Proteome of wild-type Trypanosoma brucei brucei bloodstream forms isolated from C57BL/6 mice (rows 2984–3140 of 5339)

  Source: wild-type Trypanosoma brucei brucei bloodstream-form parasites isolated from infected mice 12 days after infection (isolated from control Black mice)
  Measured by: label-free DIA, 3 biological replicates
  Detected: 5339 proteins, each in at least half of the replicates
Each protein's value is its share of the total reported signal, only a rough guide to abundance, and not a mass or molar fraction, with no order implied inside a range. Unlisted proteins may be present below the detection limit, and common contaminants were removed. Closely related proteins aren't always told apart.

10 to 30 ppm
symbol,protein_name,matched_species
Blvrb,Flavin reductase (NADPH),Mus musculus
F2,Prothrombin,Mus musculus
Ighv5-4,Immunoglobulin heavy variable 5-4,Mus musculus
Tb05.5K5.90,"BAC from homologous region on chr5, dynein light chain, putative",
Tb09.v4.0016,"expression site- associated gene (ESAG) protein, putative, expression site associated gene 5 (ESAG5) protein, putative, chrIX additional, unordered contigs",Trypanosoma brucei
Tb11.02.5390,Guide RNA binding complex protein 4,Trypanosoma brucei
Tb11.v5.0180,"hypothetical protein, conserved",
Tb11.v5.0474,"protein kinase, putative",
Tb11.v5.0487,"Programmed cell death protein 2, C-terminal putative domain containing protein, putative",
Tb11.v5.0510,"Gp63-3 surface protease homolog, putative",
Tb927.1.1050,Metallo-dependent phosphatase-like domain-containing protein,Trypanosoma brucei
Tb927.1.1540,"Tubulin/FtsZ family, putative",Trypanosoma brucei
Tb927.1.1700,"AATF protein, putative",Trypanosoma brucei
Tb927.1.670,"conserved protein, unknown function",Trypanosoma brucei
Tb927.10.10600,"ARP2/3 complex 16kDa subunit, putative",
Tb927.10.11510,"hypothetical protein, conserved",
Tb927.10.11690,"YEATS family, putative",
Tb927.10.11870,RNA-editing substrate binding complex protein RESC5,
Tb927.10.12240,"3-ketoacyl-CoA reductase, putative",
Tb927.10.1280,"Domain of unknown function (DUF4499), putative",
Tb927.10.12870,Basal body protein,
Tb927.10.12970,"AN1-like zinc finger, putative",
Tb927.10.12980,"Multisite-specific tRNA:(cytosine-C(5))-methyltransferase, putative",
Tb927.10.13100,Cytokinesis initiation factor 3,
Tb927.10.13730,"60S ribosomal protein L7, putative",
Tb927.10.14170,aquaglyceroporin 2,
Tb927.10.15730,"SPRY domain/Ankyrin repeats (3 copies), putative",
Tb927.10.15800,"actin related protein 2, putative",
Tb927.10.1690,"cytosolic Fe-S cluster assembly factor NBP35, putative",
Tb927.10.2410,"MSP-C, putative",
Tb927.10.310,pumillio/PUF RNA binding protein 3,
Tb927.10.3670,"hypothetical protein, conserved",
Tb927.10.4470,"hypothetical protein, conserved",
Tb927.10.4820,"hypothetical protein, conserved",
Tb927.10.5000,"hypothetical protein, conserved",
Tb927.10.5120,,
Tb927.10.5830,"zinc finger protein, RanBP2-type, putative",
Tb927.10.6700,Kinetochore interacting protein 3,
Tb927.10.7310,"terminal uridylyltransferase 3, putative",
Tb927.10.7770,hypothetical protein,
Tb927.10.8180,"hypothetical protein, conserved",
Tb927.10.8210,,
Tb927.10.8870,Paraflagellar rod (PFR) assembly factor 1,
Tb927.11.10170,Mitochondrial ribosomal protein L20,
Tb927.11.10230,"RNA polymerase-associated protein CDC73, putative",
Tb927.11.10570,"LSU ribosomal protein, mitochondrial, putative",
Tb927.11.11150,U5 snRNP-specific 40 kDa protein,
Tb927.11.12060,PEX11 domain-containing protein,
Tb927.11.12110,"RNA helicase, putative",
Tb927.11.12430,"cell division cycle phosphatase 14, putative",
Tb927.11.13550,"F-box protein, putative",
Tb927.11.13990,GDP-L-fucose synthetase,
Tb927.11.14230,"Vps23 core domain containing protein, putative",
Tb927.11.15070,Basal body protein,
Tb927.11.15400,"synaptobrevin, putative",
Tb927.11.1600,"tatD related deoxyribonuclease, putative",
Tb927.11.1660,"vesicular transport protein (CDC48 homologue), putative",
Tb927.11.16720,mitotic cyclin 6,
Tb927.11.1930,"ubiquitin carboxyl-terminal hydrolase, putative",
Tb927.11.2245,mitochondrial ATP synthase subunit ATPEG4,
Tb927.11.3480,"DNA-directed RNA polymerase III subunit RPC5, putative",
Tb927.11.3920,"hypothetical protein, conserved",
Tb927.11.5020,"hypothetical protein, conserved",
Tb927.11.5030,"hypothetical protein, conserved",
Tb927.11.5120,SET domain protein 11,
Tb927.11.5250,"hypothetical protein, conserved",
Tb927.11.540,"ABC transporter, mitochondrial, putative",
Tb927.11.5420,"hypothetical protein, conserved",
Tb927.11.5500,"Mitochondrial SSU ribosomal protein, putative",
Tb927.11.5710,"chaperone protein DnaJ, putative",
Tb927.11.6350,Bromodomain factor 7,
Tb927.11.6830,"Domain of unknown function(DUF2779), putative",
Tb927.11.7190,"RNA-binding protein, putative",
Tb927.11.770,"hypothetical protein, conserved",
Tb927.11.8800,"hypothetical protein, conserved",
Tb927.11.9080,Nucleolar protein 136,
Tb927.2.1920,"expression site-associated gene 5 (ESAG5) protein, putative",
Tb927.2.2950,"Nop14-like family, putative",
Tb927.2.2990,"DNA-directed RNA polymerase III subunit RPC3, putative",
Tb927.2.5950,"hypothetical protein, conserved",
Tb927.3.1270,"PRP38 family, putative",
Tb927.3.1300,"hypothetical protein, conserved",
Tb927.3.1630,"casein kinase 1, putative",
Tb927.3.1760,"chaperone protein DnaJ, putative",
Tb927.3.3370,SET domain protein 29,
Tb927.3.3650,"hypothetical protein, conserved",
Tb927.3.4140,"hypothetical protein, conserved",
Tb927.3.4800,"hypothetical protein, conserved",
Tb927.3.4910,"signal peptide peptidase, putative",
Tb927.3.4920,"LETM1 and EF-hand domain-containing protein 1, putative",
Tb927.3.5120,"Ankyrin repeats (3 copies), putative",
Tb927.3.5320,UBX domain-containing protein,
Tb927.3.5570,"syntaxin, putative",
Tb927.4.1950,NADPH-dependent diflavin oxidoreductase 1,
Tb927.4.2320,ER membrane protein complex subunit 5,
Tb927.4.2500,eukaryotic translation initiation factor 2-alpha kinase 2,
Tb927.4.330,Cardiolipin-dependent protein 43kDa,
Tb927.4.3670,"CBF/Mak21 family, putative",
Tb927.4.480,"Cullin binding, putative",
Tb927.4.5320,"Component of IIS longevity pathway SMK-1, putative",
Tb927.4.640,"GRIP domain containing protein, putative",
Tb927.5.1080,"RNA-binding protein, putative",
Tb927.5.1430,64 kDa invariant surface glycoprotein,
Tb927.5.3240,"hypothetical protein, conserved",
Tb927.5.4010,Enriched in surface-labeled proteome protein 4,
Tb927.5.4060,"Nicastrin, putative",
Tb927.6.1650,"single strand-specific nuclease, putative",
Tb927.6.3030,"ATPase, putative",
Tb927.6.3120,"chaperone protein DnaJ, putative",
Tb927.6.3540,"zinc-finger protein, conserved",
Tb927.7.1560,"TPR repeat, putative",
Tb927.7.1620,"Cleavage factor I 25 kDa subunit, putative",
Tb927.7.1760,"hypothetical protein, conserved",
Tb927.7.1830,"hypothetical protein, conserved",
Tb927.7.2470,"GTPase activating protein, putative",
Tb927.7.2990,"LSU ribosomal protein, mitochondrial, putative",
Tb927.7.3380,"Ribosomal L28e protein family/Mak16 protein C-terminal region, putative",
Tb927.7.3540,"hypothetical protein, conserved",
Tb927.7.3820,"hypothetical protein, conserved",
Tb927.7.3950,RNA-editing 3' terminal uridylyl transferase 1,
Tb927.7.4330,"Iguana/Dzip1-like DAZ-interacting protein N-terminal, putative",
Tb927.7.460,protein farnesyltransferase beta subunit,
Tb927.7.6230,"ADP-ribosylation factor, putative",
Tb927.7.650,Nucleolar protein 105,
Tb927.7.6550,"hypothetical protein, conserved",
Tb927.7.700,Nucleolar protein 74,
Tb927.7.7080,Mitoribosomal SSU assembly factor 19,
Tb927.7.830,"telomerase-associated protein, putative",
Tb927.8.1050,SUMO-interacting motif-containing protein,
Tb927.8.2430,"hypothetical protein, conserved",
Tb927.8.3280,"Beta-lactamase superfamily domain containing protein, putative",
Tb927.8.3490,"Gryzun, putative trafficking through Golgi, putative",
Tb927.8.3520,"hypothetical protein, conserved",
Tb927.8.3810,"hypothetical protein, conserved",
Tb927.8.3870,Nucleolar protein 127,
Tb927.8.4520,"hypothetical protein, conserved",
Tb927.8.5280,mitochondrial ribosomal protein s34,
Tb927.8.5370,"hypothetical protein, conserved",
Tb927.8.6090,"ubiquitin-conjugating enzyme E2, putative, ubiquitin carrier protein, putative, ubiquitin-protein ligase, putative",
Tb927.8.6620,"hypothetical protein, conserved",
Tb927.8.6710,"hypothetical protein, conserved",
Tb927.8.6770,"WD domain, G-beta repeat, putative",
Tb927.8.6930,"serine/threonine-protein kinase NRKB, putative",
Tb927.8.8310,"chaperone protein DnaJ, putative",
Tb927.8.870,"CAMK/CAMKL family protein kinase, putative",
Tb927.9.10200,"hypothetical protein, conserved",
Tb927.9.12450,"class I transcription factor A, subunit 2",
Tb927.9.12880,"STE20-like serine/threonine-protein kinase 2, putative",
Tb927.9.13330,"hypothetical protein, conserved",
Tb927.9.13470,SET domain protein 27,
Tb927.9.4850,"leucine-rich repeat protein (LRRP), putative",
Tb927.9.7080,"hypothetical protein, conserved",
Tb927.9.7170,Mitochondrial ribosomal protein L47,
Tb927.9.7190,"Trans-2-enoyl-ACP reductase 1, putative",
Tb927.9.8210,Peptide deformylase 2,
Tb927.9.8650,Flagellum attachment zone protein 32,
Tb927.9.9100,"hypothetical protein, conserved",